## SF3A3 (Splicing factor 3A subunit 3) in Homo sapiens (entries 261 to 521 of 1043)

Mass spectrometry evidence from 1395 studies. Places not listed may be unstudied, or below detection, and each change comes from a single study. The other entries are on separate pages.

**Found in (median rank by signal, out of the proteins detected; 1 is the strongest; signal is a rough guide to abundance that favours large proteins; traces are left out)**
HK-2 cells	rank 700 of 4600 (2 studies, 660 to 730)
HGEK-16 gingival keratinocytes (Homo sapiens with Aggregatibacter aphrophilus with Aggregatibacter actinomycetemcomitans)	rank 590 of 3300 (1 study)
HepG2 cells	rank 800 of 6000 (20 studies, middle half 720 to 1000)
92-1 cells	rank 560 of 2900 (1 study)
SCC13 cells	rank 680 of 4400 (1 study)
embryoid bodies	rank 880 of 7200 (1 study)
mobilized peripheral blood CD34+ cells	rank 940 of 8300 (1 study)
HGEK-16 gingival keratinocytes (Homo sapiens with Aggregatibacter aphrophilus)	rank 600 of 3300 (1 study)
pancreatic duct-like organoids	rank 740 of 5200 (2 studies, 700 to 780)
cerebral organoids	rank 760 of 5400 (9 studies, middle half 460 to 770)
MEG-01 cells	rank 880 of 7300 (2 studies, 700 to 1100)
neuroblastoma cells	rank 540 of 2700 (2 studies, 320 to 760)
HaCaT cells (Homo sapiens with Human alphaherpesvirus 1)	rank 790 of 5800 (1 study)
A431/CCKBR cells	rank 620 of 3500 (1 study)
spleen	rank 590 of 3200 (1 study)
hematopoietic stem cells	rank 610 of 3500 (1 study)
A1847 cells	rank 690 of 4400 (1 study)
cardiac endothelial cells	rank 960 of 8400 (1 study)
iPSC-derived cardiac cells	rank 860 of 6800 (1 study)
SKOV3-IP1 cells	rank 830 of 6300 (1 study)
bone marrow leukemic blasts	rank 490 of 2200 (1 study)
EGI-1 cells	rank 800 of 5800 (1 study)
HGEK-16 gingival keratinocytes (Homo sapiens with Aggregatibacter actinomycetemcomitans)	rank 600 of 3300 (1 study)
BT-20 cells	rank 820 of 6000 (2 studies, 580 to 1000)
NCI-H1650 cells	rank 610 of 3300 (1 study)
LUHMES cells	rank 720 of 4700 (2 studies, 430 to 1000)
BJ-5ta cells	rank 840 of 6400 (1 study)
neural stem cell spheroids	rank 540 of 2600 (1 study)
KM12 cells	rank 780 of 5500 (2 studies, 530 to 1000)
Patu-T cells	rank 550 of 2800 (1 study)
SNU-423 cells	rank 860 of 6600 (1 study)
endothelial colony forming cells	rank 960 of 8300 (1 study)
pancreatic cancer cells	rank 840 of 6300 (3 studies, 610 to 1100)
WPMY-1 cells	rank 590 of 3100 (1 study)
HFFF-TERT fibroblasts (Homo sapiens with human cytomegalovirus)	rank 810 of 5800 (1 study)
MIA PaCa-2 cells	rank 760 of 5100 (13 studies, middle half 720 to 1000)
bone marrow stromal stem cells	rank 650 of 3700 (1 study)
iPSC-derived retinal pigment epithelium	rank 920 of 7600 (1 study)
MDA-MB-435 cells	rank 480 of 2000 (1 study)
KMS-34 cells	rank 730 of 4700 (1 study)
HEK293A cells	rank 710 of 4400 (1 study)
colon cancer cells	rank 840 of 6100 (1 study)
liver endothelial cells	rank 990 of 8400 (1 study)
THP-1 cells (Homo sapiens with Semliki Forest virus)	rank 760 of 4900 (1 study)
astrocytes (Homo sapiens with Severe acute respiratory syndrome coronavirus 2)	rank 810 of 5600 (1 study)
DKFZ-BT40 cells	rank 810 of 5600 (1 study)
iPSC-derived cardioids	rank 730 of 4600 (1 study)
A549 cells (Homo sapiens with Influenza A virus)	rank 910 of 7100 (4 studies, 830 to 970)
BT-549 cells	rank 830 of 5900 (4 studies, 280 to 1200)
SW480 and SW620 cells	rank 660 of 3700 (1 study)
MNT-1 cells	rank 830 of 5800 (2 studies, 600 to 1100)
NCH82 cells	rank 560 of 2600 (1 study)
osteoblasts	rank 920 of 7100 (1 study)
HepAD38 cells	rank 720 of 4400 (1 study)
MO3.13 cells	rank 470 of 1800 (4 studies, 430 to 810)
intestinal epithelial cell monolayers	rank 810 of 5500 (1 study)
BT12 cells	rank 530 of 2400 (1 study)
DLD-1 cells	rank 680 of 3800 (9 studies, middle half 660 to 840)
Caco-2 cells (Homo sapiens with Severe acute respiratory syndrome coronavirus 2)	rank 780 of 5100 (4 studies, 680 to 1100)
PNT1A cells	rank 800 of 5300 (1 study)
imBMEP-A cells	rank 660 of 3500 (1 study)
OPM-2 cells	rank 1000 of 8100 (1 study)
ACH-3P cells	rank 560 of 2600 (1 study)
NCI-H23 cells	rank 820 of 5400 (2 studies, 720 to 930)
SUM159PT cells	rank 830 of 5600 (6 studies, 420 to 1000)
NCI-H929 cells	rank 1000 of 8500 (1 study)
WM239A cells	rank 950 of 7200 (1 study)
hTERT RPE-1 cells	rank 950 of 7100 (3 studies, 530 to 1100)
OE33 cells	rank 760 of 4600 (2 studies, 260 to 1300)
MDA-MB-436 cells	rank 460 of 1600 (1 study)
U2OS cells	rank 780 of 4800 (20 studies, middle half 560 to 950)
SW48 cells	rank 660 of 3400 (1 study)
SW620 cells	rank 800 of 5000 (6 studies, 510 to 1000)
blastocyst	rank 860 of 5800 (1 study)
cortical organoids	rank 790 of 4800 (5 studies, 570 to 1300)
kidney tubular epithelial cells	rank 1100 of 9200 (1 study)
A549 cells	rank 900 of 6200 (29 studies, middle half 810 to 1100)
ARPE-19 cells	rank 930 of 6600 (2 studies, 650 to 1200)
EA.hy926 cells	rank 1000 of 7900 (2 studies, 390 to 1600)
midbrain organoids	rank 760 of 4400 (2 studies, 520 to 1000)
CHLA-266 cells	rank 600 of 2700 (1 study)
blood outgrowth endothelial cells	rank 1000 of 8300 (1 study)
Panc-1 cells	rank 840 of 5300 (9 studies, middle half 630 to 930)
DAOY cells	rank 890 of 5900 (2 studies, 660 to 1100)
bone marrow mesenchymal stem cells	rank 860 of 5500 (2 studies, 610 to 1100)
cortical plate	rank 590 of 2600 (1 study)
SeAx cells	rank 680 of 3500 (1 study)
MUTZ-3 cells	rank 750 of 4200 (1 study)
RKO cells	rank 840 of 5200 (9 studies, middle half 660 to 1000)
MCF-7 cells	rank 790 of 4600 (32 studies, middle half 630 to 980)
A-498 cells	rank 850 of 5300 (2 studies, 800 to 900)
SCC61 cells	rank 670 of 3300 (1 study)
breast cell lines	rank 560 of 2300 (1 study)
LGG275 astrocytoma cells	rank 850 of 5300 (1 study)
patient-derived glioblastoma cells	rank 750 of 4100 (1 study)
THP-1 cells	rank 780 of 4400 (19 studies, middle half 590 to 910)
MCF7 and T47D cells	rank 1000 of 7400 (1 study)
UPMD2 cells	rank 660 of 3200 (1 study)
SK-BR-3 cells	rank 870 of 5600 (3 studies, 650 to 1200)
HK-2 cells (Homo sapiens with Severe acute respiratory syndrome coronavirus 2)	rank 770 of 4300 (1 study)
pluripotent stem cells	rank 880 of 5600 (1 study)
aortic endothelial cells	rank 920 of 6100 (2 studies, 760 to 1100)
ChiPS4 cells	rank 730 of 3900 (1 study)
enteroids	rank 940 of 6300 (1 study)
LS1034 cells	rank 1000 of 7900 (1 study)
PC-3 cells	rank 900 of 5800 (10 studies, middle half 830 to 1200)
liver sinusoidal endothelial cells	rank 980 of 6800 (1 study)
2102Ep cells	rank 670 of 3200 (1 study)
iPSC-derived podocytes	rank 700 of 3400 (1 study)
GP2d cells	rank 940 of 6200 (1 study)
K029A cells	rank 970 of 6600 (1 study)
NCI-H1975 cells	rank 890 of 5500 (2 studies, 820 to 950)
T cells	rank 730 of 3700 (7 studies, 54 to 900)
MM.1S cells	rank 900 of 5600 (8 studies, middle half 640 to 990)
telencephalic organoids	rank 920 of 5900 (1 study)
SQ20B cells	rank 680 of 3200 (1 study)
endothelial cells	rank 790 of 4300 (1 study)
Panc 10.05 cells	rank 890 of 5500 (1 study)
H460 cells	rank 840 of 4800 (2 studies, 680 to 990)
synovial membrane	rank 1000 of 7000 (1 study)
MDA-MB-231 cells	rank 790 of 4100 (40 studies, middle half 630 to 1100)
ACHN cells	rank 720 of 3400 (1 study)
IMR-32 cells	rank 690 of 3200 (1 study)
A549 cells (Homo sapiens with Severe acute respiratory syndrome coronavirus 2)	rank 780 of 4100 (4 studies, 650 to 1500)
Huh1 cells	rank 940 of 5900 (2 studies, 860 to 1000)
fibroblasts	rank 940 of 5700 (6 studies, 520 to 1300)
QBI-293 cells	rank 1000 of 7000 (1 study)
HFFF-TERT fibroblasts	rank 1000 of 6900 (2 studies, 660 to 1400)
activated CD4+ T cells	rank 730 of 3400 (1 study)
LM2 cells	rank 1100 of 7400 (1 study)
epidermis of skin equivalent	rank 750 of 3700 (1 study)
A549 cells (Homo sapiens with Simian adenovirus Y25 with Severe acute respiratory syndrome coronavirus 2)	rank 1000 of 6400 (1 study)
HaCaT cells	rank 620 of 2500 (9 studies, middle half 590 to 870)
cancer-associated fibroblasts	rank 1000 of 6700 (2 studies, 900 to 1100)
H441 cells	rank 1100 of 7600 (3 studies, 440 to 1100)
THP-1 macrophages	rank 870 of 4800 (9 studies, middle half 730 to 980)
colorectal cancer organoids	rank 990 of 6200 (3 studies, 690 to 1600)
HBEC3-KT cells	rank 860 of 4600 (1 study)
induced regulatory T cells	rank 740 of 3500 (1 study)
dental pulp stem cells	rank 830 of 4400 (1 study)
HFFF-TERT fibroblasts (Homo sapiens with Vaccinia virus)	rank 1100 of 6900 (2 studies, 660 to 1400)
naive B cells	rank 730 of 3300 (2 studies, 690 to 760)
DKFZ-BT66 cells	rank 960 of 5700 (1 study)
urothelial tumoroids	rank 780 of 3800 (1 study)
iPSC-derived astrocytes (Homo sapiens with JC polyomavirus)	rank 1100 of 7600 (1 study)
lymphoblastoid cells	rank 770 of 3600 (2 studies, 660 to 880)
U-87 MG cells	rank 920 of 5200 (4 studies, 220 to 1300)
Caki-2 cells	rank 730 of 3300 (1 study)
ovarian tumor	rank 1100 of 7300 (3 studies, 970 to 1300)
bladder cancer cell lines	rank 900 of 4900 (1 study)
HPNE cells	rank 910 of 4900 (1 study)
Burkitt lymphoma tumor	rank 900 of 4900 (1 study)
AMO-1 cells	rank 810 of 3900 (2 studies, 780 to 840)
KM12SM cells	rank 1100 of 6700 (1 study)
pancreatic cancer cell lines	rank 770 of 3500 (1 study)
BPH1 cells	rank 520 of 1600 (1 study)
iPSC-derived endothelial cells	rank 1100 of 6700 (1 study)
frontal lobe	rank 710 of 3000 (1 study)
choroid plexus organoids	rank 1000 of 6300 (1 study)
LNCaP cells	rank 930 of 5000 (8 studies, middle half 590 to 1200)
glioblastoma cells	rank 1100 of 6400 (5 studies, 290 to 2200)
iPSC-derived cardiomyocyte differentiation culture	rank 880 of 4400 (1 study)
induced neurons	rank 1000 of 5900 (5 studies, 780 to 1300)
Caki-1 cells	rank 710 of 2800 (2 studies, 690 to 730)
oral squamous cell carcinoma	rank 910 of 4600 (1 study)
U251 cells	rank 1000 of 5400 (3 studies, 810 to 1100)
AsPC-1 cells	rank 860 of 4000 (3 studies, 700 to 1800)
SK-HEP-1 cells	rank 820 of 3600 (1 study)
RPTEC/TERT1 cells	rank 790 of 3300 (2 studies, 770 to 810)
triple-negative breast cancer cells	rank 650 of 2300 (1 study)
Calu-3 cells (Homo sapiens with Severe acute respiratory syndrome coronavirus 2)	rank 1200 of 7400 (4 studies, 560 to 1600)
pancreatic stellate cells	rank 890 of 4200 (1 study)
KM12C cells	rank 1100 of 6800 (1 study)
lung microvascular endothelial cells	rank 930 of 4600 (1 study)
lung adenocarcinoma cells	rank 1200 of 7100 (2 studies, 300 to 2000)
peripheral blood mononuclear cells	rank 1100 of 5900 (5 studies, 460 to 1300)
low-density neutrophils	rank 790 of 3200 (1 study)
ECRF24 cells	rank 800 of 3300 (1 study)
NCI-H2030 cells	rank 1000 of 5600 (2 studies, 900 to 1200)
A673 cells	rank 1100 of 5900 (2 studies, 670 to 1500)
NCM460 cells	rank 510 of 1300 (1 study)
trophectoderm stem cells	rank 770 of 3000 (1 study)
HCCLM3 cells	rank 1100 of 5800 (1 study)
HFFF-TERT fibroblasts (Homo sapiens with Human betaherpesvirus 5)	rank 1200 of 7000 (2 studies, 850 to 1500)
786-O cells	rank 610 of 1900 (2 studies, 520 to 710)
iPSC-derived cortical neurons	rank 1000 of 5500 (2 studies, 770 to 1300)
N/TERT keratinocytes	rank 970 of 4700 (1 study)
bone marrow	rank 880 of 3800 (2 studies, 790 to 970)
pericytes	rank 1100 of 6500 (1 study)
C-28/I2 cells	rank 880 of 3800 (1 study)
urothelial cells (Homo sapiens with BK polyomavirus)	rank 1200 of 7500 (1 study)
BEAS-2B cells	rank 1000 of 5100 (2 studies, 950 to 1100)
urothelial cells	rank 1200 of 7500 (1 study)
Huh7 xenograft tumor (Homo sapiens with Mus musculus)	rank 950 of 4400 (1 study)
H1792 cells	rank 770 of 2900 (1 study)
iPSC-derived cardiomyocytes	rank 980 of 4600 (8 studies, middle half 550 to 1200)
proximal tubular epithelial cells	rank 1100 of 6400 (1 study)
hepatocyte-like cells	rank 820 of 3300 (1 study)
A549 cells (Homo sapiens with Influenza B virus)	rank 1100 of 5300 (1 study)
H4 cells	rank 1000 of 5100 (1 study)
fibroblasts (Homo sapiens with Murine respirovirus)	rank 1200 of 7300 (1 study)
iPSC-derived neural stem cells (Homo sapiens with Dengue virus)	rank 560 of 1500 (1 study)
patient-derived tumoroids	rank 1200 of 6600 (1 study)
retinal pigment epithelium	rank 1200 of 7100 (1 study)
iPSC-derived neural stem cells	rank 570 of 1500 (1 study)
A2780 cells	rank 1100 of 6100 (4 studies, 680 to 1500)
A375R cells	rank 1100 of 5600 (1 study)
bronchial epithelial cells (Homo sapiens with Severe acute respiratory syndrome coronavirus 2)	rank 1100 of 5400 (1 study)
H1975 cells	rank 810 of 3000 (1 study)
iPSC-derived neural stem cells (Homo sapiens with Zika virus)	rank 570 of 1500 (1 study)
JHOC-5 cells	rank 1200 of 6900 (2 studies, 960 to 1500)
dentate gyrus	rank 1000 of 4900 (1 study)
OMM2.5 cells	rank 860 of 3400 (1 study)
tumor	rank 1200 of 6200 (1 study)
ovarian carcinoma	rank 1000 of 4400 (1 study)
dermal lymphatic endothelial cells	rank 1000 of 4600 (1 study)
NCI-H1568 cells	rank 1300 of 7200 (1 study)
CD8+ T cells	rank 730 of 2400 (4 studies, 620 to 770)
CuFi-5 cells	rank 920 of 3700 (1 study)
renal proximal tubular epithelial cells	rank 1300 of 7500 (1 study)
placental villi	rank 860 of 3200 (1 study)
RCC4 cells	rank 1200 of 6300 (1 study)
SU-DIPGXIII cells	rank 780 of 2600 (1 study)
T47D cells	rank 1000 of 4300 (8 studies, middle half 820 to 1200)
craniopharyngioma	rank 920 of 3600 (1 study)
H4 neuroglioma cells	rank 900 of 3500 (1 study)
UPMM3 cells	rank 870 of 3200 (1 study)
CD8+ T cell clones	rank 820 of 2800 (1 study)
LS174T cells	rank 1100 of 4700 (2 studies, 730 to 1400)
metastatic tumor	rank 700 of 2100 (1 study)
glioblastoma stem cells	rank 840 of 2900 (2 studies, 730 to 950)
LM3 cells	rank 1100 of 5300 (1 study)
HPAF-II cells	rank 960 of 3800 (2 studies, 930 to 990)
MCF10A cells	rank 1000 of 4500 (10 studies, middle half 870 to 1100)
cardiac microtissue	rank 900 of 3300 (1 study)
bone marrow plasma cells	rank 1100 of 4900 (2 studies, 980 to 1200)
skin fibroblasts	rank 1000 of 4400 (7 studies, 660 to 2900)
coronary artery endothelial cells	rank 990 of 3900 (4 studies, 730 to 1000)
placental villi (Homo sapiens with Zika virus)	rank 900 of 3200 (1 study)
pancreatic tumor	rank 1100 of 5100 (4 studies, 1000 to 1300)
PANC-1 and stellate cell co-culture	rank 740 of 2200 (1 study)
Huh-7 Lunet cells	rank 820 of 2700 (1 study)
articular chondrocytes	rank 1300 of 7200 (1 study)
skeletal muscle organoids	rank 480 of 920 (1 study)
keratinocytes	rank 1000 of 4100 (6 studies, 170 to 1400)
DU145 cells	rank 1300 of 6200 (2 studies, 1100 to 1400)
monocytes	rank 860 of 2900 (4 studies, 580 to 1100)
THP-1 cells (Homo sapiens with Mycobacterium marinum)	rank 880 of 3100 (1 study)
brain organoids (Homo sapiens with Oropouche virus)	rank 1200 of 5200 (1 study)
HFF-1 cells (Homo sapiens with Human betaherpesvirus 5)	rank 1100 of 5100 (1 study)
T24 cells	rank 880 of 3000 (3 studies, 800 to 1100)
brainstem organoids	rank 880 of 3000 (1 study)
monocytes (Homo sapiens with Zika virus)	rank 860 of 2800 (1 study)
renal proximal tubular epithelial cells (Homo sapiens with BK polyomavirus)	rank 1400 of 7500 (1 study)
NCI-H838 cells	rank 910 of 3100 (1 study)
colon organoids	rank 940 of 3300 (3 studies, 920 to 1800)
SW1990 cells	rank 1400 of 7000 (1 study)
tonsil	rank 1200 of 5000 (1 study)
iPSC-derived dopaminergic neurons	rank 1500 of 8800 (1 study)
regulatory T cells	rank 910 of 3100 (1 study)
metastatic pancreatic ductal adenocarcinoma tumor	rank 1400 of 7000 (1 study)